# TGGT1_284560, Ribosomal protein RPL9 in Toxoplasma gondii

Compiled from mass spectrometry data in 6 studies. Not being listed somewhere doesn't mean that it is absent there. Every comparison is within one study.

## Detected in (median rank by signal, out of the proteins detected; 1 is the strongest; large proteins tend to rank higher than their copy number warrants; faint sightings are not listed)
cultured cells	no. 180 of 2600 (1 study)
tachyzoites	no. 240 of 4400 (3 studies, 190 to 500)

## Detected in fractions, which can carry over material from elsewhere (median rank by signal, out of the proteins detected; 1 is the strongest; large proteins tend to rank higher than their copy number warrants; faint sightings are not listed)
tachyzoites, cytoskeleton	no. 150 of 980 (1 study)

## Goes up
Toxoplasma gondii infection vs uninfected — cultured human cells — quantified only in infected (n=6)